ACTN4 (Alpha-actinin-4), Homo sapiens [O43707] (entries 1 to 269 of 1614)

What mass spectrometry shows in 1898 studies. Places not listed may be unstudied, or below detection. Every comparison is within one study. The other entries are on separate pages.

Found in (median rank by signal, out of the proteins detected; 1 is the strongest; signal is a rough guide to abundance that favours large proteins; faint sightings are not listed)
- metastatic pancreatic ductal adenocarcinoma tumor — no. 5 of 7000 (1 study)
- kidney tubular epithelial cells — no. 7 of 9200 (1 study)
- glomerulus — no. 4 of 1600 (6 studies, 1 to 12)
- U251 cells — no. 7 of 5400 (3 studies, 5 to 29)
- SW1990 cells — no. 8 of 7000 (1 study)
- SW480 and SW620 cells — no. 6 of 3700 (1 study)
- BxPC-3 cells — no. 6 of 2800 (4 studies, 3 to 24)
- A-498 cells — no. 9 of 7400 (1 study)
- A549 cells (Homo sapiens with Human adenovirus C serotype 5) — no. 8 of 5600 (1 study)
- LS1034 cells — no. 10 of 7900 (1 study)
- proximal tubular epithelial cells — no. 10 of 6400 (1 study)
- iPSC-derived myoblasts — no. 10 of 5700 (1 study)
- bronchial epithelial cells (Homo sapiens with Severe acute respiratory syndrome-related coronavirus) — no. 10 of 5400 (1 study)
- bronchial epithelial cells (Homo sapiens with Severe acute respiratory syndrome coronavirus 2) — no. 10 of 5400 (1 study)
- N/TERT-1 keratinocytes — no. 12 of 6900 (1 study)
- Hs 578T cells — no. 11 of 5600 (2 studies, 8 to 14)
- Panc 10.05 cells — no. 11 of 5500 (1 study)
- A549-hACE2 cells (Homo sapiens with Severe acute respiratory syndrome coronavirus 2) — no. 13 of 6700 (1 study)
- A549-hACE2 cells — no. 13 of 6700 (1 study)
- urothelial tumoroids — no. 10 of 3800 (1 study)
- A549 cells (Homo sapiens with Influenza B virus) — no. 12 of 5300 (1 study)
- UPMM2 cells — no. 9 of 3000 (1 study)
- patient-derived tumoroids — no. 14 of 6600 (1 study)
- low-grade serous ovarian carcinoma cell lines — no. 13 of 5500 (1 study)
- UPMM3 cells — no. 10 of 3200 (1 study)
- GP2d cells — no. 14 of 6200 (1 study)
- C-28/I2 cells — no. 11 of 3800 (1 study)
- urothelial tumor cells — no. 11 of 3700 (1 study)
- GAMG cells — no. 16 of 7000 (2 studies, 12 to 19)
- pancreatic duct-like organoids — no. 14 of 5200 (2 studies, 13 to 14)
- A549 cells (Homo sapiens with Influenza A virus) — no. 16 of 7100 (4 studies, 10 to 56)
- MDA-MB-468 cells — no. 15 of 5600 (5 studies, 7 to 86)
- 1321N1 cells — no. 21 of 11000 (1 study)
- HPAC cells — no. 14 of 4300 (2 studies, 10 to 17)
- HFFF2 cells — no. 17 of 6700 (1 study)
- UT-7 cells — no. 16 of 5900 (1 study)
- HCCLM3 cells — no. 16 of 5800 (1 study)
- LS180 cells — no. 22 of 11000 (1 study)
- trophoblast stem cells — no. 14 of 4400 (1 study)
- SKOV3-IP1 cells — no. 17 of 6300 (1 study)
- cultured breast cell line — no. 18 of 6900 (1 study)
- PANC-1 cells — no. 16 of 5300 (9 studies, middle half 9 to 33)
- SK-N-SH cells (Homo sapiens with Severe acute respiratory syndrome coronavirus 2) — no. 15 of 4600 (1 study)
- ARPE-19 cells — no. 18 of 6600 (2 studies, 6 to 30)
- MEL202 R625G-DEG cells — no. 20 of 7900 (1 study)
- iPSC-derived astrocytes (Homo sapiens with JC polyomavirus) — no. 20 of 7600 (1 study)
- kidney tubulointerstitium — no. 19 of 6800 (1 study)
- SET-2 cells — no. 18 of 5900 (1 study)
- MRC-5 cells (Homo sapiens with Simian adenovirus Y25 with Severe acute respiratory syndrome coronavirus 2) — no. 18 of 5900 (1 study)
- pancreatic cancer cell lines — no. 14 of 3500 (1 study)
- hTERT RPE-1 cells — no. 20 of 7100 (3 studies, 13 to 33)
- enteroids — no. 19 of 6300 (1 study)
- SW48 cells — no. 14 of 3400 (1 study)
- AC16 cells (Homo sapiens with Severe acute respiratory syndrome coronavirus 2) — no. 16 of 4400 (1 study)
- colorectal cancer organoids — no. 16 of 4600 (4 studies, 5 to 77)
- NCM460 cells — no. 9 of 1300 (1 study)
- JSQ-3 cells — no. 14 of 3300 (1 study)
- NCI-H1568 cells — no. 21 of 7200 (1 study)
- RPTEC/TERT1 cells — no. 14 of 3300 (2 studies, 14 to 15)
- A549 cells (Homo sapiens with Severe acute respiratory syndrome coronavirus 2) — no. 16 of 4100 (4 studies, 10 to 60)
- KM12L4a cells — no. 19 of 5600 (1 study)
- LM2 cells — no. 22 of 7400 (1 study)
- A549 cells (Homo sapiens with Simian adenovirus Y25 with Severe acute respiratory syndrome coronavirus 2) — no. 21 of 6400 (1 study)
- pancreatic neuroendocrine neoplasm — no. 22 of 7000 (1 study)
- Hs68 cells — no. 9 of 1200 (1 study)
- A549 cells — no. 21 of 6200 (33 studies, middle half 11 to 54)
- dental pulp stem cells — no. 18 of 4400 (1 study)
- glioma stem cells — no. 23 of 7000 (3 studies, 22 to 96)
- placenta barrier model — no. 23 of 7000 (1 study)
- iPSC-derived retinal pigment epithelium — no. 24 of 7600 (1 study)
- RMG-1 cells — no. 14 of 2500 (1 study)
- TEX cells — no. 23 of 6800 (1 study)
- HFF-1 cells (Homo sapiens with Human betaherpesvirus 5) — no. 20 of 5100 (1 study)
- SCaBER cells — no. 21 of 5400 (1 study)
- Hs 766T cells — no. 15 of 2700 (1 study)
- cholangiocytes — no. 25 of 7500 (1 study)
- LM3 cells — no. 21 of 5300 (1 study)
- BT-20 cells — no. 22 of 6000 (2 studies, 9 to 36)
- OECM-1 cells — no. 24 of 6700 (1 study)
- SQ20B cells — no. 17 of 3200 (1 study)
- hepatic stellate cells — no. 24 of 6400 (1 study)
- pancreatic tumor epithelium — no. 17 of 3200 (1 study)
- OCI-Ly1 cells — no. 27 of 7900 (1 study)
- glioblastoma stem cells — no. 16 of 2900 (2 studies, 9 to 24)
- intestinal epithelial cell monolayers — no. 23 of 5500 (1 study)
- gastric cancer cell lines — no. 27 of 7500 (1 study)
- NCH82 cells — no. 16 of 2600 (1 study)
- SK-HEP-1 cells — no. 19 of 3600 (1 study)
- PANC-1 and stellate cell co-culture — no. 15 of 2200 (1 study)
- H1688 cells — no. 15 of 2200 (1 study)
- SW480 cells — no. 26 of 6500 (9 studies, middle half 19 to 45)
- Patu-T cells — no. 17 of 2800 (1 study)
- luminal progenitor cells — no. 25 of 5800 (1 study)
- HEL92.1.7 cells — no. 25 of 5800 (1 study)
- NCI-H1650 cells — no. 19 of 3300 (1 study)
- bladder cancer cell lines — no. 23 of 4900 (1 study)
- SCC61 cells — no. 19 of 3300 (1 study)
- AsPC-1 cells — no. 21 of 4000 (3 studies, 19 to 25)
- SK-OV-3 cells — no. 22 of 4400 (4 studies, 20 to 110)
- tubulointerstitium — no. 12 of 1300 (1 study)
- SNU-C5 cells (Homo sapiens with Escherichia coli) — no. 32 of 9100 (1 study)
- N/TERT keratinocytes — no. 23 of 4700 (1 study)
- MRC-5 cells — no. 20 of 3500 (3 studies, 17 to 72)
- HCA2 fibroblasts — no. 15 of 2000 (1 study)
- WM-266-4 cells — no. 17 of 2500 (1 study)
- PL-21 cells — no. 26 of 5700 (1 study)
- myoblasts (Homo sapiens with Zika virus) — no. 20 of 3300 (1 study)
- H4 cells — no. 25 of 5100 (1 study)
- RERF-LC-KJ cells — no. 20 of 3300 (1 study)
- iPSC-derived astrocytes — no. 29 of 6800 (3 studies, 23 to 67)
- EOL-1 cells — no. 27 of 5900 (1 study)
- Calu-3 cells (Homo sapiens with Severe acute respiratory syndrome coronavirus 2) — no. 30 of 7400 (4 studies, 14 to 100)
- tumor — no. 28 of 6200 (1 study)
- TIG-3 cells — no. 29 of 6700 (1 study)
- retinal pigment epithelium — no. 30 of 7100 (1 study)
- glomeruli — no. 10 of 790 (5 studies, 1 to 11)
- CFPAC-1 cells — no. 17 of 2300 (1 study)
- Tig120 fibroblasts — no. 21 of 3500 (1 study)
- SNU-C5 cells — no. 32 of 8000 (1 study)
- meibomian gland carcinoma cells — no. 22 of 3800 (1 study)
- KGN cells — no. 23 of 4100 (3 studies, 9 to 31)
- PL45 cells — no. 18 of 2500 (1 study)
- mesangial cells — no. 30 of 6800 (1 study)
- MDA-MB-231 cells — no. 24 of 4100 (40 studies, middle half 17 to 56)
- interventricular septum — no. 27 of 5400 (1 study)
- naive pluripotent stem cells — no. 24 of 4300 (1 study)
- dermal lymphatic endothelial cells — no. 25 of 4600 (1 study)
- ML-2 cells — no. 28 of 5800 (1 study)
- SiHa cells — no. 14 of 1400 (1 study)
- RPE1 cells — no. 20 of 3000 (6 studies, 7 to 42)
- HK-2 cells (Homo sapiens with Severe acute respiratory syndrome coronavirus 2) — no. 25 of 4300 (1 study)
- 1BR3-hTERT cells — no. 33 of 7400 (1 study)
- ileum — no. 23 of 3500 (1 study)
- Capan-2 cells — no. 24 of 3700 (2 studies, 18 to 29)
- infrarenal aorta — no. 19 of 2300 (1 study)
- Caco-2 cells (Homo sapiens with Severe acute respiratory syndrome coronavirus 2) — no. 28 of 5100 (4 studies, 14 to 73)
- SCC13 cells — no. 26 of 4400 (1 study)
- ovarian tumor — no. 34 of 7300 (3 studies, 33 to 350)
- WI-38 cells — no. 20 of 2500 (1 study)
- HPNE cells — no. 20 of 2600 (2 studies, 19 to 22)
- tumor pericytes — no. 30 of 5600 (1 study)
- cervical squamous cell carcinoma cells — no. 32 of 6300 (1 study)
- RCC4 cells — no. 32 of 6300 (1 study)
- osteosarcoma cells — no. 34 of 7100 (1 study)
- SK-N-SH cells (Homo sapiens with Japanese encephalitis virus) — no. 23 of 3200 (1 study)
- SK-MEL-28 cells — no. 34 of 7000 (2 studies, 19 to 49)
- liver sinusoidal endothelial cells — no. 34 of 6800 (1 study)
- BJ-5ta cells — no. 33 of 6400 (1 study)
- KG-1a cells — no. 32 of 6000 (1 study)
- HPDE cells — no. 21 of 2500 (1 study)
- OKF6/TERT1 cells — no. 27 of 4100 (1 study)
- triple-negative breast cancer cells — no. 20 of 2300 (1 study)
- BT-549 cells — no. 32 of 5900 (4 studies, 17 to 99)
- astrocytes (Homo sapiens with Severe acute respiratory syndrome coronavirus 2) — no. 32 of 5600 (1 study)
- 451Lu cells — no. 27 of 4000 (1 study)
- cultured cancer cells — no. 40 of 8300 (1 study)
- SU.86.86 cells — no. 39 of 7900 (1 study)
- foreskin fibroblasts — no. 24 of 3000 (3 studies, 22 to 67)
- osteoblasts — no. 37 of 7100 (1 study)
- bronchial epithelial cells — no. 27 of 3700 (3 studies, 11 to 57)
- premotor cortex — no. 27 of 3700 (1 study)
- bone marrow stromal stem cells — no. 27 of 3700 (1 study)
- WM239A cells — no. 38 of 7200 (1 study)
- iris — no. 24 of 2800 (1 study)
- SK-N-SH cells (Homo sapiens with West Nile virus) — no. 26 of 3200 (1 study)
- EGI-1 cells — no. 35 of 5800 (1 study)
- ovarian clear cell carcinoma cells — no. 36 of 6100 (1 study)
- Mono-Mac-6 cells — no. 36 of 6000 (1 study)
- ABC-1 cells — no. 27 of 3300 (1 study)
- OE19 cells — no. 27 of 3200 (1 study)
- MM6 cells — no. 37 of 5900 (1 study)
- SK-N-SH cells — no. 28 of 3300 (1 study)
- NALM-6 cells — no. 44 of 8100 (1 study)
- HFF-1 cells (Homo sapiens with Monkeypox virus) — no. 27 of 3000 (1 study)
- pancreatic ductal adenocarcinoma xenograft (Homo sapiens with Mus musculus) — no. 26 of 2800 (1 study)
- KBM-7 cells — no. 43 of 7500 (1 study)
- renal proximal tubular epithelial cells — no. 43 of 7500 (1 study)
- pericytes (Homo sapiens with Severe acute respiratory syndrome coronavirus 2) — no. 40 of 6500 (1 study)
- renal proximal tubular epithelial cells (Homo sapiens with BK polyomavirus) — no. 43 of 7500 (1 study)
- colon cancer cells — no. 39 of 6100 (1 study)
- NCI-H838 cells — no. 28 of 3100 (1 study)
- HaCaT cells (Homo sapiens with Human alphaherpesvirus 1) — no. 38 of 5800 (1 study)
- liver metastasis — no. 42 of 7000 (1 study)
- colon organoids — no. 29 of 3300 (3 studies, 15 to 49)
- acute myeloid leukemia cells — no. 33 of 4300 (1 study)
- pericytes (Homo sapiens with Human immunodeficiency virus 1 with Severe acute respiratory syndrome coronavirus 2) — no. 41 of 6500 (1 study)
- astrocytes (Homo sapiens with Human immunodeficiency virus 1 with Severe acute respiratory syndrome coronavirus 2) — no. 38 of 5600 (1 study)
- HFFF2 cells (Homo sapiens with Human betaherpesvirus 5) — no. 42 of 6800 (1 study)
- RS4;11 cells — no. 39 of 5800 (1 study)
- adipose tissue mast cells — no. 28 of 3000 (1 study)
- craniopharyngioma — no. 31 of 3600 (1 study)
- skin fibroblasts — no. 32 of 3900 (10 studies, middle half 22 to 77)
- HPAF-II cells — no. 27 of 2700 (3 studies, 19 to 38)
- HFFF-TERT fibroblasts (Homo sapiens with Vaccinia virus) — no. 44 of 6900 (2 studies, 42 to 45)
- lung tumor — no. 36 of 4700 (5 studies, 28 to 180)
- SKM-1 cells — no. 41 of 6000 (1 study)
- limbal epithelial stem cells — no. 34 of 4100 (1 study)
- Caki-2 cells — no. 16 of 910 (1 study)
- UPMD2 cells — no. 30 of 3200 (1 study)
- appendix — no. 24 of 2000 (1 study)
- nasal epithelium ALI culture (Homo sapiens with Severe acute respiratory syndrome coronavirus 2) — no. 36 of 4300 (1 study)
- HFFF-TERT fibroblasts — no. 46 of 6900 (2 studies, 42 to 49)
- peripheral blood leukocytes — no. 35 of 4100 (1 study)
- SW620 cells — no. 39 of 5000 (6 studies, 22 to 98)
- pancreatic ductal adenocarcinoma cells — no. 21 of 1400 (1 study)
- keratinocytes — no. 35 of 4000 (5 studies, 14 to 74)
- cancer-associated fibroblasts — no. 46 of 6700 (2 studies, 45 to 46)
- KMS-34 cells — no. 38 of 4700 (1 study)
- Huh7 cells (Homo sapiens with SARS coronavirus) — no. 45 of 6500 (1 study)
- pancreatic tumor — no. 40 of 5100 (4 studies, 29 to 51)
- THP-1 cells (Homo sapiens with Mycobacterium marinum) — no. 31 of 3100 (1 study)
- HFFF-TERT fibroblasts (Homo sapiens with human cytomegalovirus) — no. 43 of 5800 (1 study)
- colorectal tumor — no. 36 of 4000 (5 studies, 22 to 430)
- giant cell tumor of bone cells — no. 48 of 7000 (1 study)
- OCI-AML5 cells — no. 44 of 5900 (1 study)
- NCI-H929 cells — no. 53 of 8500 (1 study)
- WPMY-1 cells — no. 32 of 3100 (1 study)
- medulla-derived Silk-Ovarioids — no. 14 of 580 (1 study)
- MD55A3 cells — no. 51 of 7700 (1 study)
- THP-1 cells (Homo sapiens with Semliki Forest virus) — no. 41 of 4900 (1 study)
- A549-ACE2 cells — no. 44 of 5700 (3 studies, 39 to 63)
- low-grade serous ovarian cancer cells — no. 34 of 3400 (1 study)
- Ewing sarcoma cells — no. 50 of 7300 (1 study)
- U1 cells (Homo sapiens with Human immunodeficiency virus 1) — no. 47 of 6400 (1 study)
- A375 cells — no. 44 of 5600 (16 studies, middle half 28 to 140)
- skin mast cells — no. 32 of 2900 (1 study)
- nasal epithelium ALI culture — no. 39 of 4300 (1 study)
- SUIT-2.028 cells — no. 25 of 1700 (1 study)
- internal thoracic artery endothelial cells — no. 33 of 3000 (1 study)
- HepAD38 cells — no. 40 of 4400 (1 study)
- PLB-985 cells — no. 47 of 5900 (1 study)
- MDA-MB-435 cells — no. 28 of 2000 (1 study)
- HSMM-C3 cells — no. 40 of 4100 (1 study)
- bone marrow mesenchymal stromal cells — no. 44 of 4800 (2 studies, 41 to 46)
- mammary epithelial and breast cancer cell lines — no. 41 of 4300 (1 study)
- MCF7 and T47D cells — no. 54 of 7400 (1 study)
- C3A cells — no. 37 of 3400 (1 study)
- HCT116 cells — no. 45 of 5100 (32 studies, middle half 29 to 76)
- fibroblasts (Homo sapiens with Murine respirovirus) — no. 54 of 7300 (1 study)
- pericytes — no. 51 of 6500 (1 study)
- metastatic tumor — no. 29 of 2100 (1 study)
- iPS cells — no. 37 of 3400 (5 studies, 27 to 220)
- fibroblasts (Homo sapiens with Human betaherpesvirus 5) — no. 54 of 6900 (1 study)
- Hep3B2.1-7 cells — no. 53 of 6600 (1 study)
- OVCAR-3 cells — no. 56 of 7300 (3 studies, 42 to 120)
- organotypic epidermis — no. 54 of 6700 (1 study)
- ovarian carcinoma — no. 44 of 4400 (1 study)
- 92-1 cells — no. 36 of 2900 (1 study)
- coronary artery endothelial cells — no. 37 of 3100 (3 studies, 37 to 310)
- SiHa cells (Homo sapiens with Human papillomavirus type 16) — no. 42 of 3900 (1 study)
- transplanted colon organoids — no. 46 of 4700 (1 study)
- CD4+CCR6+ T cells — no. 48 of 5000 (1 study)
- Ishikawa cells — no. 50 of 5400 (2 studies, 46 to 54)
- prostate cancer organoids — no. 58 of 7100 (1 study)
- articular chondrocytes — no. 44 of 4000 (2 studies, 19 to 68)
- HBEC3-KT cells — no. 47 of 4600 (1 study)
- nasal mucosa — no. 34 of 2400 (2 studies, 27 to 41)
- SW1710 cells — no. 35 of 2500 (1 study)
- activated CD4+ T cells — no. 41 of 3400 (1 study)
- ERα-CALUX cells — no. 48 of 4700 (1 study)
- KURAMOCHI cells — no. 50 of 5100 (1 study)
- A375R cells — no. 53 of 5600 (1 study)
- cortex-derived Silk-Ovarioids — no. 17 of 580 (1 study)
- A1847 cells — no. 47 of 4400 (1 study)
- LN-229 cells — no. 32 of 2000 (2 studies, 24 to 39)
- fibroblasts (Homo sapiens with human cytomegalovirus) — no. 58 of 6600 (1 study)
- VM-Cub-1 cells — no. 35 of 2400 (1 study)
- spleen — no. 41 of 3200 (1 study)
- placental villi — no. 41 of 3200 (1 study)